Title: ABCB27 (ABC transporter B family member 27), Arabidopsis thaliana

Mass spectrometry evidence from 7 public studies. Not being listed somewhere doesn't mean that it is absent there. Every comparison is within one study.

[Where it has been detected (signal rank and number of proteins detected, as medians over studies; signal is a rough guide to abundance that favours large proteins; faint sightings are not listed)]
- seed  no. 3600 of 7800 (1 study)
- root  no. 4200 of 7800 (2 studies, 3400 to 4900)

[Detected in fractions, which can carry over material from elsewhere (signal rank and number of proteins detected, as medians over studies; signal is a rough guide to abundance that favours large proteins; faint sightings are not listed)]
- root, plasma membrane  no. 620 of 4800 (1 study)
- seed, polysomes  no. 1500 of 5300 (1 study)

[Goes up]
- imbibed (48 h) vs after-ripened seeds, monosomal fraction [seeds of Arabidopsis thaliana accession Cvi-0]: 2× (n=3)
- 72 h white light vs 0 h (etiolated) [whole seedlings of Arabidopsis thaliana Col-0 grown 3 days in the dark]: 1.9× (n=3)
- light-grown vs dark-grown [Arabidopsis thaliana cell suspension cultures]: 1.9× (n=4)